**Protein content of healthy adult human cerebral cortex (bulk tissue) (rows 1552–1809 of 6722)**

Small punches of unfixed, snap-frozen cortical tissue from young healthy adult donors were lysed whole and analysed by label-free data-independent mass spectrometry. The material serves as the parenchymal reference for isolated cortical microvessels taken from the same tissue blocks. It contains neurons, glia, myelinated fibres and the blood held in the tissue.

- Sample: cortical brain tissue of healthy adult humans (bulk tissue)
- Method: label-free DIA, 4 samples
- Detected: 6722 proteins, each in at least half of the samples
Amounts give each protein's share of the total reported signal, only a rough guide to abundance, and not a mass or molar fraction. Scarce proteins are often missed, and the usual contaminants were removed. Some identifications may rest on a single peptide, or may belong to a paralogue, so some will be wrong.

| rank | gene name | name | abundance (ppm) | found in |
| --- | --- | --- | --- | --- |
| 1552 | CCS | Copper chaperone for superoxide dismutase | 45 | 4/4 |
| 1553 | DYNLRB1 | Dynein light chain roadblock-type 1 | 45 | 4/4 |
| 1554 | DARS2 | Aspartate--tRNA ligase, mitochondrial | 45 | 4/4 |
| 1555 | NEDD8 | Ubiquitin-like protein NEDD8 | 45 | 4/4 |
| 1556 | OXSR1 | Serine/threonine-protein kinase OSR1 | 45 | 4/4 |
| 1557 | UBR4 | E3 ubiquitin-protein ligase UBR4 | 44 | 4/4 |
| 1558 | NIT2 | Omega-amidase NIT2 | 44 | 4/4 |
| 1559 | COPB1 | Coatomer subunit beta | 44 | 4/4 |
| 1560 | ELMO1 | Engulfment and cell motility protein 1 | 44 | 4/4 |
| 1561 | SNRPB2 | U2 small nuclear ribonucleoprotein B'' | 44 | 4/4 |
| 1562 | NAMPT | Nicotinamide phosphoribosyltransferase | 44 | 4/4 |
| 1563 | FAM98B | Protein FAM98B | 44 | 4/4 |
| 1564 | ATP5PD | ATP synthase peripheral stalk subunit d, mitochondrial | 44 | 4/4 |
| 1565 | U2AF2 | Splicing factor U2AF 65 kDa subunit | 44 | 4/4 |
| 1566 | EXOC2 | Exocyst complex component 2 | 44 | 4/4 |
| 1567 | EFHD2 | EF-hand domain-containing protein D2 | 44 | 4/4 |
| 1568 | LARS1 | Leucine--tRNA ligase, cytoplasmic | 44 | 4/4 |
| 1569 | CUL5 | Cullin-5 | 44 | 4/4 |
| 1570 | SCAI | Protein SCAI | 44 | 4/4 |
| 1571 | CMBL | Carboxymethylenebutenolidase homolog | 44 | 4/4 |
| 1572 | FDX2 | Ferredoxin-2, mitochondrial | 44 | 4/4 |
| 1573 | TXNRD1 | Thioredoxin reductase 1, cytoplasmic | 43 | 4/4 |
| 1574 | PPP1R7 | Protein phosphatase 1 regulatory subunit 7 | 43 | 4/4 |
| 1575 | NACA | Nascent polypeptide-associated complex subunit alpha, muscle-specific form | 43 | 4/4 |
| 1576 | TBCK | TBC domain-containing protein kinase-like protein | 43 | 4/4 |
| 1577 | PACS1 | Phosphofurin acidic cluster sorting protein 1 | 43 | 4/4 |
| 1578 | PSMB7 | Proteasome subunit beta type-7 | 43 | 4/4 |
| 1579 | PDE12 | 2',5'-phosphodiesterase 12 | 43 | 4/4 |
| 1580 | PTPN23 | Tyrosine-protein phosphatase non-receptor type 23 | 43 | 4/4 |
| 1581 | DST | Dystonin | 43 | 4/4 |
| 1582 | RBBP4 | Histone-binding protein RBBP4 | 43 | 4/4 |
| 1583 | IVD | Isovaleryl-CoA dehydrogenase, mitochondrial | 43 | 4/4 |
| 1584 | PRDX4 | Peroxiredoxin-4 | 43 | 4/4 |
| 1585 | ABLIM1 | Actin-binding LIM protein 1 | 43 | 4/4 |
| 1586 | RPL27A | Large ribosomal subunit protein uL15 | 43 | 4/4 |
| 1587 | CA4 | Carbonic anhydrase 4 | 43 | 4/4 |
| 1588 | ACTR3B | Actin-related protein 3B | 43 | 4/4 |
| 1589 | DDX46 | Probable ATP-dependent RNA helicase DDX46 | 43 | 4/4 |
| 1590 | NCOA7 | Nuclear receptor coactivator 7 | 43 | 4/4 |
| 1591 | TXNDC5 | Thioredoxin domain-containing protein 5 | 43 | 4/4 |
| 1592 | GUCY1B1 | Guanylate cyclase soluble subunit beta-1 | 43 | 4/4 |
| 1593 | ITPR1 | Inositol 1,4,5-trisphosphate-gated calcium channel ITPR1 | 43 | 4/4 |
| 1594 | STXBP6 | Syntaxin-binding protein 6 | 43 | 4/4 |
| 1595 | FUBP1 | Far upstream element-binding protein 1 | 43 | 4/4 |
| 1596 | ABLIM2 | Actin-binding LIM protein 2 | 43 | 4/4 |
| 1597 | DBT | Lipoamide acyltransferase component of branched-chain alpha-keto acid dehydrogenase complex, mitochondrial | 43 | 4/4 |
| 1598 | GPS1 | COP9 signalosome complex subunit 1 | 43 | 4/4 |
| 1599 | OSBP | Oxysterol-binding protein 1 | 43 | 4/4 |
| 1600 | PGM2 | Phosphopentomutase | 43 | 4/4 |
| 1601 | PCYOX1L | Prenylcysteine oxidase 1-like | 43 | 4/4 |
| 1602 | SNRPD1 | Small nuclear ribonucleoprotein Sm D1 | 43 | 4/4 |
| 1603 | CISD2 | CDGSH iron-sulfur domain-containing protein 2 | 43 | 4/4 |
| 1604 | BPNT2 | Golgi-resident adenosine 3',5'-bisphosphate 3'-phosphatase | 43 | 4/4 |
| 1605 | HKDC1 | Hexokinase HKDC1 | 43 | 4/4 |
| 1606 | CIC | Protein capicua homolog | 42 | 3/4 |
| 1607 | EIPR1 | EARP and GARP complex-interacting protein 1 | 42 | 4/4 |
| 1608 | POLR3B | DNA-directed RNA polymerase III subunit RPC2 | 42 | 2/4 |
| 1609 | GDE1 | Glycerophosphodiester phosphodiesterase 1 | 42 | 4/4 |
| 1610 | CPQ | Carboxypeptidase Q | 42 | 4/4 |
| 1611 | CYB5R1 | NADH-cytochrome b5 reductase 1 | 42 | 4/4 |
| 1612 | RPS10 | Small ribosomal subunit protein eS10 | 42 | 4/4 |
| 1613 | RPL21 | Large ribosomal subunit protein eL21 | 42 | 4/4 |
| 1614 | MDN1 | Midasin | 42 | 3/4 |
| 1615 | APRT | Adenine phosphoribosyltransferase | 42 | 4/4 |
| 1616 | CCAR2 | Cell cycle and apoptosis regulator protein 2 | 42 | 4/4 |
| 1617 | PDK2 | [Pyruvate dehydrogenase (acetyl-transferring)] kinase isozyme 2, mitochondrial | 42 | 4/4 |
| 1618 | PHPT1 | 14 kDa phosphohistidine phosphatase | 42 | 4/4 |
| 1619 | SLC25A20 | Mitochondrial carnitine/acylcarnitine carrier protein | 42 | 4/4 |
| 1620 | NPC1 | NPC intracellular cholesterol transporter 1 | 42 | 4/4 |
| 1621 | RPS27 | Small ribosomal subunit protein eS27 | 42 | 4/4 |
| 1622 | TRIM36 | E3 ubiquitin-protein ligase TRIM36 | 42 | 4/4 |
| 1623 | COPS2 | COP9 signalosome complex subunit 2 | 42 | 4/4 |
| 1624 | CDK5 | Cyclin-dependent kinase 5 | 42 | 4/4 |
| 1625 | TXNRD2 | Thioredoxin reductase 2, mitochondrial | 42 | 4/4 |
| 1626 | RPS17 | Small ribosomal subunit protein eS17 | 42 | 4/4 |
| 1627 | LPAR1 | Lysophosphatidic acid receptor 1 | 41 | 4/4 |
| 1628 | NBEA | Neurobeachin | 41 | 4/4 |
| 1629 | WASF3 | Actin-binding protein WASF3 | 41 | 4/4 |
| 1630 | B4GAT1 | Beta-1,4-glucuronyltransferase 1 | 41 | 4/4 |
| 1631 | ARFGEF3 | Brefeldin A-inhibited guanine nucleotide-exchange protein 3 | 41 | 4/4 |
| 1632 | SEMA7A | Semaphorin-7A | 41 | 4/4 |
| 1633 | APOOL | MICOS complex subunit MIC27 | 41 | 4/4 |
| 1634 | GIT1 | ARF GTPase-activating protein GIT1 | 41 | 4/4 |
| 1635 | YBX1 | Y-box-binding protein 1 | 41 | 4/4 |
| 1636 | FAM120A | Constitutive coactivator of PPAR-gamma-like protein 1 | 41 | 4/4 |
| 1637 | SLC4A1 | Band 3 anion transport protein | 41 | 4/4 |
| 1638 | GART | Trifunctional purine biosynthetic protein adenosine-3 | 41 | 4/4 |
| 1639 | MINDY1 | Ubiquitin carboxyl-terminal hydrolase MINDY-1 | 41 | 4/4 |
| 1640 | TIPRL | TIP41-like protein | 41 | 4/4 |
| 1641 | BTBD8 | BTB/POZ domain-containing protein 8 | 41 | 4/4 |
| 1642 | RDH11 | Retinol dehydrogenase 11 | 41 | 4/4 |
| 1643 | NHERF2 | Na(+)/H(+) exchange regulatory cofactor NHE-RF2 | 41 | 4/4 |
| 1644 | HLA-DRB1 | HLA class II histocompatibility antigen, DRB1 beta chain | 41 | 4/4 |
| 1645 | GOLM2 | Protein GOLM2 | 41 | 4/4 |
| 1646 | GRIN2A | Glutamate receptor ionotropic, NMDA 2A | 41 | 4/4 |
| 1647 | SNX9 | Sorting nexin-9 | 41 | 4/4 |
| 1648 | MTMR2 | Phosphatidylinositol-3,5-bisphosphate 3-phosphatase MTMR2 | 40 | 4/4 |
| 1649 | EIF2S3 | Eukaryotic translation initiation factor 2 subunit 3 | 40 | 4/4 |
| 1650 | ACY3 | N-acyl-aromatic-L-amino acid amidohydrolase (carboxylate-forming) | 40 | 4/4 |
| 1651 | TPBG | Trophoblast glycoprotein | 40 | 4/4 |
| 1652 | EIF4E | Eukaryotic translation initiation factor 4E | 40 | 4/4 |
| 1653 | INPP1 | Inositol polyphosphate 1-phosphatase | 40 | 4/4 |
| 1654 | NDUFV3 | NADH dehydrogenase [ubiquinone] flavoprotein 3, mitochondrial | 40 | 4/4 |
| 1655 | SERPINA3 | Alpha-1-antichymotrypsin | 40 | 4/4 |
| 1656 | HSDL1 | Inactive hydroxysteroid dehydrogenase-like protein 1 | 40 | 4/4 |
| 1657 | STRBP | Spermatid perinuclear RNA-binding protein | 40 | 4/4 |
| 1658 | PSME1 | Proteasome activator complex subunit 1 | 40 | 4/4 |
| 1659 | NDUFS8 | NADH dehydrogenase [ubiquinone] iron-sulfur protein 8, mitochondrial | 40 | 4/4 |
| 1660 | RASAL1 | RasGAP-activating-like protein 1 | 40 | 4/4 |
| 1661 | MMUT | Methylmalonyl-CoA mutase, mitochondrial | 40 | 4/4 |
| 1662 | PSMA3 | Proteasome subunit alpha type-3 | 40 | 4/4 |
| 1663 | NRXN3 | Neurexin-3 | 40 | 4/4 |
| 1664 | GTF2I | General transcription factor II-I | 40 | 4/4 |
| 1665 | ITGA2 | Integrin alpha-2 | 40 | 4/4 |
| 1666 | PHKA1 | Phosphorylase b kinase regulatory subunit alpha, skeletal muscle isoform | 40 | 4/4 |
| 1667 | RPL19 | Large ribosomal subunit protein eL19 | 39 | 3/4 |
| 1668 | FAM98A | Protein FAM98A | 39 | 4/4 |
| 1669 | ITSN1 | Intersectin-1 | 39 | 4/4 |
| 1670 | CPT2 | Carnitine O-palmitoyltransferase 2, mitochondrial | 39 | 4/4 |
| 1671 | RBM12 | RNA-binding protein 12 | 39 | 4/4 |
| 1672 | SLC7A8 | Large neutral amino acids transporter small subunit 2 | 39 | 4/4 |
| 1673 | FKBP1B | Peptidyl-prolyl cis-trans isomerase FKBP1B | 39 | 4/4 |
| 1674 | RAB4B | Ras-related protein Rab-4B | 39 | 4/4 |
| 1675 | GMPPA | Mannose-1-phosphate guanylyltransferase regulatory subunit alpha | 39 | 4/4 |
| 1676 | CLCN6 | H(+)/Cl(-) exchange transporter 6 | 39 | 4/4 |
| 1677 | WASF2 | Actin-binding protein WASF2 | 39 | 4/4 |
| 1678 | NUCB1 | Nucleobindin-1 | 39 | 4/4 |
| 1679 | PABPC4 | Polyadenylate-binding protein 4 | 39 | 4/4 |
| 1680 | NDUFA1 | NADH dehydrogenase [ubiquinone] 1 alpha subcomplex subunit 1 | 39 | 4/4 |
| 1681 | FOLH1 | Glutamate carboxypeptidase 2 | 39 | 4/4 |
| 1682 | TSPAN3 | Tetraspanin-3 | 39 | 4/4 |
| 1683 | SLC25A24 | Mitochondrial adenyl nucleotide antiporter SLC25A24 | 39 | 4/4 |
| 1684 | RGN | Regucalcin | 39 | 4/4 |
| 1685 | TFRC | Transferrin receptor protein 1 | 39 | 4/4 |
| 1686 | ATP6V0D1 | V-type proton ATPase subunit d 1 | 39 | 4/4 |
| 1687 | FGG | Fibrinogen gamma chain | 39 | 4/4 |
| 1688 | KTN1 | Kinectin | 39 | 4/4 |
| 1689 | NDUFA13 | NADH dehydrogenase [ubiquinone] 1 alpha subcomplex subunit 13 | 39 | 4/4 |
| 1690 | SNX12 | Sorting nexin-12 | 39 | 4/4 |
| 1691 | STUB1 | E3 ubiquitin-protein ligase CHIP | 39 | 4/4 |
| 1692 | PFAS | Phosphoribosylformylglycinamidine synthase | 39 | 4/4 |
| 1693 | RARS1 | Arginine--tRNA ligase, cytoplasmic | 39 | 4/4 |
| 1694 | PSMC3 | 26S proteasome regulatory subunit 6A | 39 | 4/4 |
| 1695 | SNPH | Syntaphilin | 38 | 4/4 |
| 1696 | ABHD17B | Alpha/beta hydrolase domain-containing protein 17B | 38 | 4/4 |
| 1697 | ARPC3 | Actin-related protein 2/3 complex subunit 3 | 38 | 4/4 |
| 1698 | ECHDC1 | Ethylmalonyl-CoA decarboxylase | 38 | 4/4 |
| 1699 | GSK3B | Glycogen synthase kinase-3 beta | 38 | 4/4 |
| 1700 | CNK3/IPCEF1 | CNK3/IPCEF1 fusion protein | 38 | 4/4 |
| 1701 | BROX | BRO1 domain-containing protein BROX | 38 | 4/4 |
| 1702 | NT5C2 | Cytosolic purine 5'-nucleotidase | 38 | 4/4 |
| 1703 | PLXNB1 | Plexin-B1 | 38 | 4/4 |
| 1704 | ERI3 | ERI1 exoribonuclease 3 | 38 | 4/4 |
| 1705 | NAE1 | NEDD8-activating enzyme E1 regulatory subunit | 38 | 4/4 |
| 1706 | PPP2R5E | Serine/threonine-protein phosphatase 2A 56 kDa regulatory subunit epsilon isoform | 38 | 4/4 |
| 1707 | NPTX2 | Neuronal pentraxin-2 | 38 | 4/4 |
| 1708 | PUF60 | Poly(U)-binding-splicing factor PUF60 | 38 | 4/4 |
| 1709 | SUGT1 | Protein SGT1 homolog | 38 | 4/4 |
| 1710 | ERP29 | Endoplasmic reticulum resident protein 29 | 38 | 4/4 |
| 1711 | EXOC4 | Exocyst complex component 4 | 38 | 4/4 |
| 1712 | TUBA1A | Tubulin alpha-1A chain | 38 | 3/4 |
| 1713 | PALS2 | Protein PALS2 | 38 | 4/4 |
| 1714 | EMC1 | ER membrane protein complex subunit 1 | 38 | 4/4 |
| 1715 | APOA1 | Apolipoprotein A-I | 38 | 4/4 |
| 1716 | MYO6 | Unconventional myosin-VI | 38 | 4/4 |
| 1717 | TXNDC17 | Thioredoxin domain-containing protein 17 | 38 | 4/4 |
| 1718 | MAP7D2 | MAP7 domain-containing protein 2 | 38 | 4/4 |
| 1719 | PLD1 | Phospholipase D1 | 38 | 4/4 |
| 1720 | SH3GLB1 | Endophilin-B1 | 37 | 4/4 |
| 1721 | HDAC11 | Histone deacetylase 11 | 37 | 4/4 |
| 1722 | TSPAN15 | Tetraspanin-15 | 37 | 4/4 |
| 1723 | RYR2 | Ryanodine receptor 2 | 37 | 4/4 |
| 1724 | SNX6 | Sorting nexin-6 | 37 | 4/4 |
| 1725 | SRSF7 | Serine/arginine-rich splicing factor 7 | 37 | 4/4 |
| 1726 | ITFG1 | T-cell immunomodulatory protein | 37 | 4/4 |
| 1727 | TOM1 | Target of Myb1 membrane trafficking protein | 37 | 4/4 |
| 1728 | DLG3 | Disks large homolog 3 | 37 | 4/4 |
| 1729 | TANGO2 | Transport and Golgi organization protein 2 homolog | 37 | 4/4 |
| 1730 | HAPLN4 | Hyaluronan and proteoglycan link protein 4 | 37 | 4/4 |
| 1731 | PBXIP1 | Pre-B-cell leukemia transcription factor-interacting protein 1 | 37 | 4/4 |
| 1732 | PRRC1 | Protein PRRC1 | 37 | 4/4 |
| 1733 | CNDP1 | Beta-Ala-His dipeptidase | 37 | 4/4 |
| 1734 | CBX1 | Chromobox protein homolog 1 | 37 | 4/4 |
| 1735 | YME1L1 | ATP-dependent zinc metalloprotease YME1L1 | 37 | 4/4 |
| 1736 | ACAD8 | Isobutyryl-CoA dehydrogenase, mitochondrial | 37 | 4/4 |
| 1737 | RPS24 | Small ribosomal subunit protein eS24 | 37 | 4/4 |
| 1738 | ENPP2 | Autotaxin | 37 | 4/4 |
| 1739 | SEC23A | Protein transport protein Sec23A | 37 | 4/4 |
| 1740 | PAK3 | Serine/threonine-protein kinase PAK 3 | 37 | 4/4 |
| 1741 | SAR1A | Small COPII coat GTPase SAR1A | 37 | 4/4 |
| 1742 | HLA-B | HLA class I histocompatibility antigen, B alpha chain | 37 | 4/4 |
| 1743 | CD55 | Complement decay-accelerating factor | 36 | 4/4 |
| 1744 | KCTD16 | BTB/POZ domain-containing protein KCTD16 | 36 | 4/4 |
| 1745 | SNRPB | Small nuclear ribonucleoprotein-associated proteins B and B' | 36 | 4/4 |
| 1746 | DNPEP | Aspartyl aminopeptidase | 36 | 4/4 |
| 1747 | CBR4 | 3-oxoacyl-[acyl-carrier-protein] reductase | 36 | 4/4 |
| 1748 | CAST | Calpastatin | 36 | 4/4 |
| 1749 | KYAT1 | Kynurenine--oxoglutarate transaminase 1 | 36 | 4/4 |
| 1750 | PNP | Purine nucleoside phosphorylase | 36 | 4/4 |
| 1751 | PGLS | 6-phosphogluconolactonase | 36 | 4/4 |
| 1752 | ANP32B | Acidic leucine-rich nuclear phosphoprotein 32 family member B | 36 | 4/4 |
| 1753 | CAPRIN1 | Caprin-1 | 36 | 4/4 |
| 1754 | CPSF6 | Cleavage and polyadenylation specificity factor subunit 6 | 36 | 4/4 |
| 1755 | CLASP1 | CLIP-associating protein 1 | 36 | 4/4 |
| 1756 | PSMC6 | 26S proteasome regulatory subunit 10B | 36 | 4/4 |
| 1757 | TPRG1L | Tumor protein p63-regulated gene 1-like protein | 36 | 4/4 |
| 1758 | UFL1 | E3 UFM1-protein ligase 1 | 36 | 4/4 |
| 1759 | EEF1B2 | Elongation factor 1-beta | 36 | 4/4 |
| 1760 | MAP7D1 | MAP7 domain-containing protein 1 | 36 | 4/4 |
| 1761 | SCN1B | Sodium channel regulatory subunit beta-1 | 36 | 4/4 |
| 1762 | ADCY1 | Adenylate cyclase type 1 | 36 | 4/4 |
| 1763 | RAB33B | Ras-related protein Rab-33B | 36 | 4/4 |
| 1764 | CDC42BPB | Serine/threonine-protein kinase MRCK beta | 36 | 4/4 |
| 1765 | RPL24 | Large ribosomal subunit protein eL24 | 36 | 4/4 |
| 1766 | FAH | Fumarylacetoacetase | 35 | 4/4 |
| 1767 | OSBPL2 | Oxysterol-binding protein-related protein 2 | 35 | 4/4 |
| 1768 | API5 | Apoptosis inhibitor 5 | 35 | 4/4 |
| 1769 | PLBD2 | Putative phospholipase B-like 2 | 35 | 4/4 |
| 1770 | COMT | Catechol O-methyltransferase | 35 | 4/4 |
| 1771 | SH3KBP1 | SH3 domain-containing kinase-binding protein 1 | 35 | 4/4 |
| 1772 | TXLNA | Alpha-taxilin | 35 | 4/4 |
| 1773 | MPC2 | Mitochondrial pyruvate carrier 2 | 35 | 4/4 |
| 1774 | SRSF6 | Serine/arginine-rich splicing factor 6 | 35 | 4/4 |
| 1775 | LYPLA1 | Acyl-protein thioesterase 1 | 35 | 4/4 |
| 1776 | NIPSNAP3A | Protein NipSnap homolog 3A | 35 | 4/4 |
| 1777 | SCAMP4 | Secretory carrier-associated membrane protein 4 | 35 | 4/4 |
| 1778 | LRRC4B | Leucine-rich repeat-containing protein 4B | 35 | 4/4 |
| 1779 | CBS | Cystathionine beta-synthase | 35 | 4/4 |
| 1780 | PFKFB2 | 6-phosphofructo-2-kinase/fructose-2,6-bisphosphatase 2 | 35 | 4/4 |
| 1781 | SERPINC1 | Antithrombin-III | 35 | 4/4 |
| 1782 | HMGB2 | High mobility group protein B2 | 35 | 4/4 |
| 1783 | AASDHPPT | L-aminoadipate-semialdehyde dehydrogenase-phosphopantetheinyl transferase | 35 | 4/4 |
| 1784 | SCP2 | Sterol carrier protein 2 | 35 | 4/4 |
| 1785 | CSE1L | Exportin-2 | 35 | 4/4 |
| 1786 | DUT | Deoxyuridine 5'-triphosphate nucleotidohydrolase, mitochondrial | 35 | 4/4 |
| 1787 | AGAP3 | Arf-GAP with GTPase, ANK repeat and PH domain-containing protein 3 | 35 | 4/4 |
| 1788 | SLK | STE20-like serine/threonine-protein kinase | 35 | 4/4 |
| 1789 | MIEN1 | Migration and invasion enhancer 1 | 35 | 4/4 |
| 1790 | ACP1 | Low molecular weight phosphotyrosine protein phosphatase | 35 | 4/4 |
| 1791 | PNPLA6 | Patatin-like phospholipase domain-containing protein 6 | 35 | 4/4 |
| 1792 | VPS13A | Intermembrane lipid transfer protein VPS13A | 35 | 4/4 |
| 1793 | EDF1 | Endothelial differentiation-related factor 1 | 35 | 4/4 |
| 1794 | PPP6R2 | Serine/threonine-protein phosphatase 6 regulatory subunit 2 | 35 | 4/4 |
| 1795 | BCAM | Basal cell adhesion molecule | 35 | 4/4 |
| 1796 | GK | Glycerol kinase | 35 | 4/4 |
| 1797 | FHIT | Bis(5'-adenosyl)-triphosphatase | 35 | 4/4 |
| 1798 | COPS6 | COP9 signalosome complex subunit 6 | 34 | 4/4 |
| 1799 | KPNA4 | Importin subunit alpha-3 | 34 | 4/4 |
| 1800 | PABPN1 | Polyadenylate-binding protein 2 | 34 | 4/4 |
| 1801 | ATP6V0C | V-type proton ATPase 16 kDa proteolipid subunit c | 34 | 4/4 |
| 1802 | PSMA5 | Proteasome subunit alpha type-5 | 34 | 4/4 |
| 1803 | CARMIL2 | Capping protein, Arp2/3 and myosin-I linker protein 2 | 34 | 4/4 |
| 1804 | PFDN2 | Prefoldin subunit 2 | 34 | 4/4 |
| 1805 | NMT1 | Glycylpeptide N-tetradecanoyltransferase 1 | 34 | 4/4 |
| 1806 | RAP1GAP | Rap1 GTPase-activating protein 1 | 34 | 4/4 |
| 1807 | FAAH | Fatty-acid amide hydrolase 1 | 34 | 4/4 |
| 1808 | RRAS | Ras-related protein R-Ras | 34 | 4/4 |
| 1809 | EIF4G1 | Eukaryotic translation initiation factor 4 gamma 1 | 34 | 4/4 |